Title: Bacillus subtilis Uncharacterized protein YczO (yczO) [C0H3V3]

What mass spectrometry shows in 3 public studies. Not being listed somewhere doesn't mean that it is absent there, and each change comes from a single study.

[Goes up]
• 3% ethanol (60 min) vs untreated, in rsbRA/rsbS stop-codon strain — Bacillus subtilis PY79 cells with stop codons in rsbRA and rsbS and deletion of other stressosome components — quantified only in Stop ethanol (n=3)
• transition phase vs late exponential phase, (p)ppGpp0 mutant — Bacillus subtilis 168 cells grown in LB — quantified only in ppGpp0 transition (n=4)

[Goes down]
• 20 h vs 8 h of biofilm growth — pellicle biofilm of Bacillus subtilis NCIB 3610 — 29-fold (n=3)